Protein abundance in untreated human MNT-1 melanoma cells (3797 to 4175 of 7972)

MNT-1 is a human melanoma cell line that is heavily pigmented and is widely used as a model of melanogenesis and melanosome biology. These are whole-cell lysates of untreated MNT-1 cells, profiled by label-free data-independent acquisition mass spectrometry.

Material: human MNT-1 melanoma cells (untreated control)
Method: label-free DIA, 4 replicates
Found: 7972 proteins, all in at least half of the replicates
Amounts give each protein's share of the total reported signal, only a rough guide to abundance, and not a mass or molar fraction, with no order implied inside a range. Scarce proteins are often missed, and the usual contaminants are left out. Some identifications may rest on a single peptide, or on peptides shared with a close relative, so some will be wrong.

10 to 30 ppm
AASDHPPT
ABCB8
ABCC1
ABCC2
ACTR10
ADA
ADGRG6
AFG2B
AGAP3
AGPAT1
AIDA
AK4
ALCAM
ANAPC5
APAF1
APOLD1
ARHGEF40
ARID2
ARPP19
ASCC1
ASCC2
ATG2A
B3GAT3
B4GAT1
BABAM1
BAG2
BAK1
BECN1
BET1
BIRC2
BLOC1S3
BTAF1
C15orf40
C1orf52
CARS2
CASP7
CCDC86
CCDC97
CD276
CDC42EP3
CDK12
CDK9
CDKN2AIPNL
CEACAM7
CEP131
CEP41
CEP43
CHMP6
CHUK
CLN3
CLP1
CLTCL1
CMSS1
CMTM6
CNOT2
COMMD10
COMMD3
COMMD5
COMMD6
COMMD7
CRAT
CRELD2
CRTC2
CTDNEP1
CTPS2
CTU2
CYFIP2
CYREN
DAG1
DAXX
DBT
DCTN4
DCTN5
DDHD2
DDX10
DHODH
DHRS11
DHX38
DIMT1
DNAJB12
DNAJC1
DPH2
DPY19L2
DSP
DTNBP1
DUS2
DVL2
EARS2
EED
EIF1AD
EIF4E3
ELP2
EML2
EP300
ERCC2
ERGIC1
ERGIC2
ERICH1
ERLEC1
EXD2
EXOG
FAM114A1
FAM114A2
FAM120C
FAM219A
FASTKD1
FIGNL1
FNBP1
FRYL
FXR2
FYCO1
GAA
GAK
GALK2
GATB
GBE1
GCC1
GFER
GHDC
GIT2
GLTP
GMPR2
GNG7
GNL3L
GOLGA3
GON7
GPHN
GPR180
GRIPAP1
GSKIP
GTF2B
GTF2E2
HACL1
HDHD3
HELZ
HERC1
HIF1AN
HSD17B11
HTATIP2
IAH1
IFIH1
IGSF3
IKBKB
INPP4B
ISYNA1
ITSN2
KANK1
KDSR
KIAA1191
KIF11
KIF1B
KIF21A
KNTC1
KRTCAP2
LANCL2
LEPROTL1
LMAN2L
LPCAT2
LUZP1
LYPLAL1
MAN2A1
MAP3K2
MAP4K4
MAP7D3
MBD3
MDP1
MEA1
MED25
MEN1
METAP1
METTL5
MLH1
MLLT1
MMGT1
MPZL1
MRFAP1
MRPL1
MRPL2
MRPL20
MRPL48
MRPL54
MTG1
MZT2B
NAA35
NAB2
NADK2
NCOA3
NDC80
NDUFC1
NFYC
NGDN
NISCH
NME7
NR2C2AP
NSL1
NSMCE3
NT5C3A
NUCKS1
NUP210
ODR4
OGDHL
ORC2
ORC5
ORMDL1
OS9
OSGEPL1
PABIR2
PANK4
PARS2
PDHX
PDPR
PDZRN3
PEX1
PEX14
PEX16
PEX5
PHF23
PHRF1
PIK3R2
PIKFYVE
PLCB4
PLXNA1
PNP
PNPLA4
POLB
POLD3
POLR1E
POLR3A
POLR3F
POMK
PPAN
PPIC
PPP1R10
PPP1R7
PPWD1
PREPL
PRKCD
PRPF18
PSENEN
PSMG3
PTDSS1
PTER
PTGR3
PUDP
PUS1
PVR
QNG1
RAB3C
RABAC1
RABEP2
RAD51AP1
RAD51C
RAF1
RALGAPB
RANBP6
RB1
RBM12B
RBM33
RBMS1
RBMXL1
RCOR1
RFC1
RIOX2
RMC1
RNASEH2B
RNF40
RP2
RPAP1
RPL22L1
RPS29
RPS6KA5
RPS6KB1
RPTOR
RPUSD2
RRAS2
RSL24D1
SEMA6A
SENP3
SFXN4
SHANK2
SHOC2
SIPA1
SIRT3
SLC12A7
SLC16A7
SLC39A14
SLC39A3
SLC7A4
SMARCC1
SMG5
SMIM12
SNUPN
SNX30
SORBS1
SPATS2L
SPC24
STARD3NL
STAT5B
STK10
STK16
STK17A
STK4
STX5
SUDS3
SUGP1
SUN2
SUZ12
SYNE2
TAF10
TAF6L
TBC1D10B
TBC1D17
TBC1D23
TBC1D2B
TBCC
TEX2
THSD7A
TIMM10B
TIMM8B
TLE3
TM7SF3
TM9SF1
TMEM104
TMEM115
TMEM223
TMEM243
TMEM50B
TMF1
TNKS1BP1
TPRKB
TRABD
TRAPPC12
TRIAP1
TRIM32
TRIP4
TRMT1
TRMT1L
TRPV2
TRRAP
TSC22D4
TSNAX
TTC19
TTC4
TTI2
TUBGCP3
TYW5
UBAP2
UBQLN4
UBR1
UFSP2
UNC119
UTP15
UTRN
UXT
VARS2
VPS13A
VPS28
VPS35L
VPS36
VPS52
WAPL
WDR33
WDR48
WIZ
WLS
XRN1
YES1
YIPF1
YLPM1
ZBED1
ZC2HC1A
ZC3H4
ZC3HC1
ZFAND5
ZFAND6
ZNF346
ZNF428
ZNF813
ZZEF1